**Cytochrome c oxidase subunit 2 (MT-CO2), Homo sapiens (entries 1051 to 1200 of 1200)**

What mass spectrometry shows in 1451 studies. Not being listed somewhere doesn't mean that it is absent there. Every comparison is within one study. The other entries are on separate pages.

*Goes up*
- day 7 of neuronal differentiation vs undifferentiated iPSCs, in human KOLF2.1J iPSCs differentiated into neurons in culture: 2.1-fold (n=5)
- day 10 of neuronal differentiation vs undifferentiated iPSCs, in human KOLF2.1J iPSCs differentiated into neurons in culture: 1.6-fold (n=5)
- day 14 of neuronal differentiation vs undifferentiated iPSCs, in human KOLF2.1J iPSCs differentiated into neurons in culture: 1.8-fold (n=5)
- day 21 of neuronal differentiation vs undifferentiated iPSCs, in human KOLF2.1J iPSCs differentiated into neurons in culture: 1.8-fold (n=5)
- day 28 of neuronal differentiation vs undifferentiated iPSCs, in human KOLF2.1J iPSCs differentiated into neurons in culture: 1.7-fold (n=5)
- day 5 vs day 3 of doxycycline-induced NGN3 differentiation, in human NGN3-inducible iPSC-derived neurons (NGN3m line) differentiated in culture: 2-fold (n=3)
- day 7 of differentiation vs day 0 iPSCs, in human Ff-I01 iPSCs differentiated into hepatocyte-like cells in 2D culture: 1.3-fold (n=3)
- day 11 of differentiation vs day 0 iPSCs, in human Ff-I01 iPSCs differentiated into hepatocyte-like cells in 2D culture: 1.5-fold (n=3)
- day 13 of differentiation vs day 0 iPSCs, in human Ff-I01 iPSCs differentiated into hepatocyte-like cells in 2D culture: 2.1-fold (n=3)
- day 17 of differentiation vs day 0 iPSCs, in human Ff-I01 iPSCs differentiated into hepatocyte-like cells in 2D culture: 4.1-fold (n=2)
- day 21 of differentiation vs day 0 iPSCs, in human Ff-I01 iPSCs differentiated into hepatocyte-like cells in 2D culture: 3-fold (n=3)
- basal-out suspension culture vs Matrigel culture, both in differentiation medium for 6 days, in human jejunal enteroids derived from adult stem cells: 1.9-fold (n=4)
- apical-out suspension culture vs Matrigel culture, both in differentiation medium for 6 days, in human jejunal enteroids derived from adult stem cells: 2.4-fold (n=4)
- chronic BRAF-inhibitor resistant vs parental, both DMSO-treated, in human K029A melanoma cells: 1.6-fold (n=3)
- differentiation day 1 (24 h) vs proliferating myoblasts (day -1), in immortalized human KM155C25 skeletal muscle satellite cells: 1.4-fold (n=3)
- aortic valve stenosis vs mitral valve regurgitation, in left ventricular myocardial tissue of human adults: 1.7-fold (n=17)
- fibrotic uninvolved airways vs non-fibrotic control airways, in airway cells laser-microdissected from human lung tissue sections: 2.5-fold (n=6)
- fibrotic honeycomb airways vs non-fibrotic control airways, in airway cells laser-microdissected from human lung tissue sections: 2.6-fold (n=6)
- palbociclib (7 days) vs DMSO, in serum-containing medium, in human MDA-MB-231 breast cancer cells: 1.7-fold (n=2)
- palbociclib (7 days) vs DMSO, serum-free medium for the last 24 h, in human MDA-MB-231 breast cancer cells: 1.8-fold (n=3)
- formalin-fixed paraffin-embedded vs fresh frozen preservation, in WHO grade I meningioma tumour tissue from patients: 2.1-fold (n=8)
- JPH203 vs untreated, in human MIA PaCa-2 pancreatic cancer cells: 1.3-fold (n=3)
- wild-type COX4I1 cDNA vs empty vector, in mitochondria isolated from COX4I1-knockout human MOLM-13 leukemia cells: 4.4-fold (n=3)
- M1 polarization (LPS + IFN-gamma) vs M2 polarization (IL-4 + IL-13), in in vitro polarized macrophages derived from blood monocytes of healthy donors: 1.6-fold (n=3)
- RMC-7977 (168 h) vs DMSO, in human PANC-1 pancreatic cancer cells: 2.1-fold (n=3)
- 500 nM brequinar (7 days) vs DMSO, in human PaTu-8902 pancreatic cancer cells: 1.5-fold (n=3)
- 5 uM brequinar (7 days) vs DMSO, in human PaTu-8902 pancreatic cancer cells: 1.4-fold (n=3)
- 5 uM brequinar (24 h) vs DMSO, in human PaTu-8988T pancreatic cancer cells: 1.7-fold (n=3)
- formic acid vs water resuspension of the pellet, in proteinase K-resistant amyloid-enriched pellet from human RT4 bladder cancer cells: 9.8-fold (n=3)
- retinoic acid in 10% FBS for 6 days vs undifferentiated, in human SH-SY5Y neuroblastoma cells: 2.1-fold (n=3)
- retinoic acid in 3% FBS for 6 days vs undifferentiated, in human SH-SY5Y neuroblastoma cells: 2-fold (n=3)
- long-term endurance training vs untrained, in men, in vastus lateralis skeletal muscle of adult men: 1.3-fold (n=9)
- long-term endurance training vs untrained, in women, in vastus lateralis skeletal muscle of adult women: 1.4-fold (n=8)
- Semliki Forest virus infection vs mock, in human THP-1 cells: 1.7-fold (n=4)
- TNF plus cycloheximide (4 h) vs before treatment, in culture supernatant of human THP-1 cells: 4.8-fold (n=4)
- MVA infection (12 h) vs mock-infected (12 h), in PMA-differentiated human THP-1 macrophages: 2-fold (n=2)
- MVA infection with cytosine arabinoside (12 h) vs mock-infected (12 h), in PMA-differentiated human THP-1 macrophages: 1.7-fold (n=2)
- PMA-differentiated M0 macrophages vs undifferentiated THP-1 monocytes, in PMA-differentiated human THP-1 macrophages vs human THP-1 cells: 1.8-fold (n=3)
- temozolomide for 6 days vs untreated, in human U251 glioblastoma cells under continuous temozolomide treatment: 2-fold (n=5)
- DON vs untreated, in human U937 promonocytic cells: 1.7-fold (n=3)
- DON plus prostratin vs untreated, in human U937 promonocytic cells: 2-fold (n=3)
- reconditioning with whole blood vs decellularized, in tissue-engineered human veins: 2.2-fold (n=15)

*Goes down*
- ITM2B knockdown vs control, in migrasomes purified from human 786-O renal carcinoma cells: 1.5-fold (n=3)
- dBET6-resistant vs parental, in human A1847 ovarian cancer cells: 1.7-fold (n=4)
- bleomycin (60 ug/mL, 72 h) vs DMSO control, in human A549 lung adenocarcinoma cells: 5.1-fold (n=5)
- doxycycline-induced EWSR1-FLI1 knockdown vs untreated, in human A673 Ewing sarcoma cells with doxycycline-inducible EWSR1-FLI1 shRNA: 1.5-fold (n=3)
- LPS (24 h) vs untreated, in differentiated polarized monolayers of human ARPE-19 cells: 1.4-fold (n=3)
- ulcerative colitis affected area vs control, in ascending colon biopsies from pediatric patients: 1.9-fold (n=30)
- IMT1 (48 h) vs untreated, in cultured human cancer cells: 2.6-fold (n=5)
- IMT1 (96 h) vs untreated, in cultured human cancer cells: 4-fold (n=5)
- day 25 vs day 0 of differentiation, in human cerebral organoids derived from stem cells: 1.5-fold (n=4)
- day 43 vs day 0 of differentiation, in human cerebral organoids derived from stem cells: 2-fold (n=4)
- day 70 vs day 0 of differentiation, in human cerebral organoids derived from stem cells: 2.3-fold (n=4)
- day 120 vs day 0 of differentiation, in human cerebral organoids derived from stem cells: 2.5-fold (n=4)
- colon tumour vs non-tumour mucosa, in extracellular vesicles isolated from the interstitium of human colon tissue: 2.5-fold (n=10)
- colorectal cancer tumor vs adjacent normal tissue, in colon tissue from colorectal cancer patients: 1.9-fold (n=45)
- Plasmax vs DMEM culture medium, in human CRL-1620 brain cancer cells: 1.7-fold (n=3)
- cysteine vs untreated, in human cultured cells: 3.4-fold (n=3)
- invasive carcinoma vs FOXJ1-negative epithelium, in laser-microdissected epithelial cells from human fallopian tube lesions and high-grade serous carcinoma: 1.7-fold (n=6)
- USP18 knockout vs wild type, both treated with IFN, in human HAP1 cells: 2-fold (n=3)
- MRPS27 knockout vs wild type, in human HEK293 cells: quantified only in wild-type (n=4)
- MRPS31 knockout vs wild type, in human HEK293 cells: quantified only in wild-type (n=4)
- MFN2 knockout vs wild type, in human HEK293 cells: 1.6-fold (n=5)
- COX6B1 knockout vs wild type, in human HEK293 cells: 360-fold (n=3)
- ATP5F1B knockout vs wild type, in human HEK293 cells: 10-fold (n=3)
- SDHA knockout vs control, in human HEK293 cells: 5.4-fold (n=3)
- doxycycline-induced SPG7 E409Q vs uninduced (DMSO), in human HEK cells with inducible His-tagged SPG7: 1.6-fold (n=5)
- HNF4A DNA-binding domain deletion vs wild type, at day 9, in hepatic progenitor cells (day 9 of differentiation) derived from human embryonic stem cells: 1.6-fold (n=4)
- HNF4A DNA-binding domain deletion vs wild type, at day 16, in immature hepatocytes (day 16 of differentiation) derived from human embryonic stem cells: 2.1-fold (n=4)
- elesclomol with CuCl2 vs vehicle (DMSO), in human HT-1080 fibrosarcoma cells: 1.5-fold (n=3)
- 25 µM mitragynine (24 h) vs DMSO vehicle, in human HT-29 colorectal adenocarcinoma cells: 2.1-fold (n=5)
- 50 µM mitragynine (24 h) vs DMSO vehicle, in human HT-29 colorectal adenocarcinoma cells: 1.6-fold (n=5)
- Inflachromene (5 days) vs untreated, in proliferative early-passage human IMR90 lung fibroblasts: 1.6-fold (n=3)
- serum starvation (0.01% FBS, 1 day) vs complete medium, in proliferative early-passage human IMR90 lung fibroblasts: 2.5-fold (n=3)
- day 1 vs day 0 of doxycycline-induced NGN3 differentiation, in human NGN3-inducible iPSC-derived neurons (NGN3m line) differentiated in culture: 2.1-fold (n=3)
- pitavastatin plus GGPP vs pitavastatin alone, in BRAF-inhibitor resistant cells, in human K029A melanoma cells: 2-fold (n=3)
- MYLIP knockdown vs non-targeting control, in lysosomes isolated by Lyso-IP from human K562 CRISPRi cells (total lysosomal extract): 1.4-fold (n=3)
- LIN28A overexpression vs empty vector, in human K562 cells stably transduced with a lentiviral vector: 1.3-fold (n=3)
- chromophobe renal cell carcinoma tumour vs adjacent healthy kidney tissue, in adjacent non-tumour kidney tissue from patients with chromophobe renal cell carcinoma: 2.1-fold (n=10)
- day 34 vs day 22 of differentiation, in kidney organoids differentiated from human induced pluripotent stem cells: 2.1-fold (n=3)
- hepatocellular carcinoma tumor vs adjacent non-tumor tissue, in liver tissue from patients with hepatocellular carcinoma: 2.2-fold (n=124)
- hepatocellular carcinoma tumor vs matched adjacent non-tumor tissue, in liver tissue of hepatocellular carcinoma patients: 1.8-fold (n=8)
- lymphocyte-rich hepatocellular carcinoma vs adjacent normal tissue, in formalin-fixed paraffin-embedded liver tissue from patients with hepatocellular carcinoma: 1.7-fold (n=13)
- CL1-5 cell line vs CL1-0 cell line, in membrane proteins from human lung adenocarcinoma cell lines: 3.7-fold (n=3)
- M1 macrophages vs monocytes, in monocyte-derived myeloid cells from healthy human blood donors vs monocytes from healthy human blood donors: 1.6-fold (n=3)
- M2 macrophages vs monocytes, in monocyte-derived myeloid cells from healthy human blood donors vs monocytes from healthy human blood donors: 2.1-fold (n=3)
- TR-57 (150 nM, 48 h) vs DMSO vehicle, in human MDA-MB-231 triple-negative breast cancer cells: 3.3-fold (n=11)
- MDA-MB-231 triple-negative breast cancer cells vs non-tumorigenic MCF-10A cells, in human MDA-MB-231 breast cancer cells vs human MCF-10A breast epithelial cells: 1.5-fold (n=9)
- doxycycline-induced EWSR1-FLI1 knockdown vs untreated, in human MHH-ES-1 Ewing sarcoma cells with doxycycline-inducible EWSR1-FLI1 shRNA: 1.8-fold (n=3)
- COX4I1 sgRNA vs control sgRNA, in mitochondria isolated from human MOLM-13 Cas9-expressing leukemia cells: 4.8-fold (n=3)
- differentiation time point 10 vs time point 1, in human iPSC-derived patterned motor neurons: 5.9-fold (n=2)
- neural progenitor cells vs pluripotent stem cells, in neural progenitor cells differentiated from human induced pluripotent stem cells vs human induced pluripotent stem cells: 3.6-fold (n=6)
- day 21 neural stem cells vs day 0 iPSCs, in 3D neural stem cell spheroids derived from human SBAD2 iPSCs by neural induction vs human SBAD2 induced pluripotent stem cells: 1.8-fold (n=5)
- ALAS1 sgRNA vs scrambled sgRNA, 6 days after doxycycline, in human OCI-AML3 acute myeloid leukemia cells with doxycycline-induced sgRNA expression: 2.3-fold (n=4)
- JWJ-01-306 (3 days) vs DMSO, in human pancreatic ductal adenocarcinoma cells: 1.6-fold (n=3)
- sotorasib plus JWJ-01-306 vs sotorasib alone (5 days), in human pancreatic ductal adenocarcinoma cells: 1.6-fold (n=3)
- doxycycline-induced EWSR1-FLI1 knockdown vs untreated, in human RD-ES Ewing sarcoma cells with doxycycline-inducible EWSR1-FLI1 shRNA: 1.8-fold (n=3)
- day 18 vs day 0 of neuronal induction, 3D culture, in human ReNcell neural stem cells differentiated into neurons: 1.5-fold (n=2)
- 48 h after enzymatic dissociation vs undissociated monolayer, in human induced pluripotent stem cell-derived retinal pigment epithelium monolayers: 1.3-fold (n=3)
- differentiation for 10 days vs undifferentiated, wild type, in human SH-SY5Y neuroblastoma cells: 2.1-fold (n=3)
- 500 nM decitabine vs untreated, in human SKOV3-IP1 ovarian cancer cells: 1.5-fold (n=3)
- periprosthetic joint infection vs non-infectious arthroplasty failure, in sonicate fluid from arthroplasty components removed at revision surgery from people: 2.4-fold (n=24)
- day 60 vs day 40, in intact dorsal forebrain-enriched telencephalic organoids grown from human H9 embryonic stem cells: 1.5-fold (n=3)
- OPE mixture 1:20,000 vs vehicle, in human THP-1 macrophages: 1.5-fold (n=3)
- temozolomide for 21 days vs untreated, in human U251 glioblastoma cells under continuous temozolomide treatment: 2.4-fold (n=5)
- H2O2 (60 min) vs untreated, in chromatin fraction of human U2OS cells: 1.8-fold (n=4)
- etoposide-resistant WERI-ETOR vs parental WERI-RB1, in human WERI-RB1 retinoblastoma cells: 1.6-fold (n=5)

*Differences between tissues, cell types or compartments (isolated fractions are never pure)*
- embryonal carcinoma cells vs foreskin fibroblasts, in Homo sapiens: 1.7-fold lower (n=3)
- adipocyte-fraction EVs vs stromal vascular fraction EVs, in Homo sapiens extracellular vesicles: 2.5-fold higher (n=11)
- primary adipocytes vs stromal vascular fraction, in Homo sapiens: 2.1-fold higher (n=7)
- density fraction 4 (endo-lysosomal-enriched EVs) vs fraction 1 (plasma membrane-enriched EVs), in extracellular vesicles isolated by density gradient from postmortem brain tissue of individuals with Alzheimer's disease: 2-fold higher (n=8)
- density fraction 7 (mitochondria-enriched EVs) vs fraction 4 (endo-lysosomal-enriched EVs), in extracellular vesicles isolated by density gradient from postmortem brain tissue of individuals with Alzheimer's disease: 9.5-fold higher (n=8)
- density fraction 8 vs fraction 1, in extracellular vesicles isolated by density gradient from postmortem brain tissue of individuals with Alzheimer's disease: 30-fold higher (n=5)
- membrane/organelle fraction vs cytosol, resting cells, in Homo sapiens CD4+ T cells: 3.7-fold higher (n=3)
- artery vs adjacent parenchyma, non-demented control, in Homo sapiens: 2.9-fold lower (n=4)
- nucleus vs cytoplasm in mock-infected cells, in Homo sapiens cultured cells: 2.9-fold higher (n=4)
- cultured fibroblasts vs cultured keratinocytes, in Homo sapiens: 2.2-fold higher (n=5)
- embryonic stem cells vs foreskin fibroblasts, in Homo sapiens: 1.8-fold lower (n=3)
- fibroblastic foci vs IPF alveoli, in laser-capture microdissected formalin-fixed lung tissue from humans: 2.1-fold lower (n=12)
- fibroblasts vs iPSCs, in Homo sapiens: 2.7-fold higher (n=3)
- tumor cell regions vs cancer-associated fibroblast regions, in Homo sapiens: 1.8-fold higher (n=3)
- HBMEC/ciB vs hCMEC/D3 plasma membrane, in Homo sapiens plasma membrane: 1.7-fold lower (n=3)
- HCT116 vs HCT15 cells, both with BSA vehicle, in Homo sapiens: 1.8-fold higher (n=6)
- nuclear fraction vs cytoplasmic fraction, in Homo sapiens HEK293F cells: 6.3-fold higher (n=4)
- microsomes vs cell lysate, in human HEK293T cells expressing cleavable epitope-tagged REEP5: 2.2-fold lower (n=3)
- microsomes vs cell lysate, in human HEK293T cells expressing cleavable epitope-tagged SEC61b: 2.1-fold lower (n=3)
- hepatic stellate cells vs hepatocytes, in Homo sapiens: 6.3-fold lower (n=3)
- HepG2 cells vs PH5CH hepatocytes, in Homo sapiens: 2-fold higher (n=3)
- 30,000 g pellet vs 10,000 g pellet, in extracellular vesicles from conditioned medium of human Jurkat cells: 4.2-fold lower (n=3)
- 100,000 g pellet vs 10,000 g pellet, in extracellular vesicles from conditioned medium of human Jurkat cells: 8.1-fold lower (n=3)
- KURAMOCHI vs OVSAHO cells, in Homo sapiens: 1.9-fold higher (n=6)
- KURAMOCHI vs NIHOVCAR3 cells, in Homo sapiens: 2.5-fold higher (n=6)
- KURAMOCHI vs CAOV3 cells, in Homo sapiens: 2.1-fold higher (n=6)
- liver sinusoidal endothelial cells vs hepatocytes, in Homo sapiens: 5.2-fold lower (n=3)
- MCF-7 vs HEK293 cells, in Homo sapiens: 1.6-fold higher (n=3)
- MoVes vs small EVs, in extracellular vesicles from human MDA-MB-231 breast cancer cells: 330-fold higher (n=3)
- nucleus vs whole cell input, in human neural stem cells: 1.5-fold lower (n=4)
- hSYN1::dTomato+ neurons vs SOX2::EGFP+ progenitors at day 40, in Homo sapiens: 1.4-fold lower (n=3)
- stroma vs tumor epithelium, in Homo sapiens: 2.6-fold lower (n=15)
- PC3 vs 22RV1 cells, both vehicle controls in full medium, in Homo sapiens: 4.5-fold lower (n=2)
- large EVs vs small EVs, both from non-demented controls, in Homo sapiens prefrontal cortex: 3.6-fold higher (n=3, technical repeats)
- SCC-25 cells vs HSC-6 cells, in Homo sapiens: 2.1-fold higher (n=3)
- small extracellular vesicles vs cell lysate, in human SW480 colorectal cancer cells: quantified only in SW480 lysate (n=3)
- small membrane-bound remnants vs cell lysate, in human SW480 colorectal cancer cells: quantified only in SW480 lysate (n=3)
- small membrane-bound remnants vs cell lysate, in human SW620 colorectal cancer cells: quantified only in SW620 lysate (n=3)
- extruded nanovesicles vs whole cell lysate, in Homo sapiens trophectoderm stem cells: 2-fold higher (n=5)
- extracellular vesicles vs whole cell lysate, in Homo sapiens trophectoderm stem cells: 2.5-fold lower (n=6)
- type 2 vs type 1 fibres, before training, in Homo sapiens: 1.5-fold lower (n=4)
- purified myelin vs white matter homogenate, in Homo sapiens white matter: 1.9-fold higher (n=2)
- white matter vs cortex in control brain, in laser-microdissected formalin-fixed post-mortem human brain tissue: 2.2-fold lower (n=3)